**BMAL1 chromatin pull-down from mouse liver at ZT1 compared with control IgG**

Livers from adult C57BL/6N mice were crosslinked with formaldehyde one hour after lights on (ZT1), early in the mouse's rest phase. Nuclear chromatin was sheared, and proteins bound to the clock transcription factor BMAL1 were immunoprecipitated with an anti-BMAL1 antibody and compared with a non-specific IgG control. BMAL1 pairs with CLOCK (or its paralogue NPAS2) to drive circadian gene expression, and it is repressed by the PER and CRY proteins.

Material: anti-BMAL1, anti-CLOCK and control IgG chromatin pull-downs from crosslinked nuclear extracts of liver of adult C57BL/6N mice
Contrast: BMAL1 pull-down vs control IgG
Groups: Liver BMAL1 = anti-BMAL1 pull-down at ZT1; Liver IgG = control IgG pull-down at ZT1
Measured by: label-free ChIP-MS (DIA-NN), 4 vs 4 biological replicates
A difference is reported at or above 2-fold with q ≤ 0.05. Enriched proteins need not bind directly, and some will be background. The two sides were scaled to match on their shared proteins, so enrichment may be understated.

Of 1621 proteins compared, 31 were enriched.

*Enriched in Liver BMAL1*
Erc1 – Isoform of Q99MI1, ELKS/RAB6-interacting/CAST family member 1 | 25×, 4/4 agree
Hnf4a – Hepatocyte nuclear factor 4-alpha | 11×, 4/4 agree
Dsc2 – Desmocollin-2 | 10×, 4/4 agree
Pkp2 – Plakophilin-2 | 8.3×, 4/4 agree
Dsg2 – Desmoglein-2 | 8.2×, 4/4 agree
Sumo2 – Small ubiquitin-related modifier 2 | 6.7×, 4/4 agree
Pabpn1 – Polyadenylate-binding protein 2 | 5.9×, 4/4 agree
Aass – Alpha-aminoadipic semialdehyde synthase, mitochondrial | 4.9×, 4/4 agree
Mta2 – Metastasis-associated protein MTA2 | 4.4×, 4/4 agree
Sfpq – Splicing factor, proline- and glutamine-rich | 4.3×, 4/4 agree
Zbtb20 – Zinc finger and BTB domain-containing protein 20 | 4.1×, 4/4 agree
Nono – Non-POU domain-containing octamer-binding protein | 3.9×, 4/4 agree
Rbbp4 – Histone-binding protein RBBP4 | 3.6×, 4/4 agree
Rbm14 – RNA-binding protein 14 | 3.5×, 4/4 agree

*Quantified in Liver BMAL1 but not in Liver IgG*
Clock – Circadian locomoter output cycles protein kaput | 4/4 replicates
Npas2 – Neuronal PAS domain-containing protein 2 | 4/4 replicates
Sall1 – Isoform of Q9ER74, Sal-like 1 (Drosophila) | 4/4 replicates
Phldb2 – Pleckstrin homology-like domain family B member 2 | 4/4 replicates
Cry1 – Cryptochrome-1 | 4/4 replicates
Erc2 – ERC protein 2 | 4/4 replicates
Cry2 – Cryptochrome-2 | 4/4 replicates
Per2 – Isoform of O54943, Period circadian clock 2 | 4/4 replicates
Per1 – Period circadian protein homolog 1 | 4/4 replicates
Amotl1 – Angiomotin-like protein 1 | 4/4 replicates
Cad – Multifunctional protein CAD | 4/4 replicates
Per3 – Period circadian protein homolog 3 | 4/4 replicates
Nf2 – Merlin | 4/4 replicates
Mta1 – Metastasis-associated protein MTA1 | 4/4 replicates
Kank1 – KN motif and ankyrin repeat domains 1 | 4/4 replicates
Uchl1 – Ubiquitin carboxyl-terminal hydrolase isozyme L1 | 4/4 replicates
Cipc – CLOCK-interacting pacemaker | 4/4 replicates

CLOCK, NPAS2, CRY1, CRY2 and PER1–3 were detected only in the BMAL1 pull-down, which is the expected core clock complex. The liver transcription factor HNF4A and NuRD components such as MTA2 and RBBP4 are also enriched, alongside paraspeckle RNA-binding proteins (SFPQ, NONO, RBM14). Desmosomal proteins (desmocollin-2, desmoglein-2, plakophilin-2) are unexpected in a chromatin fraction and may reflect antibody-specific background.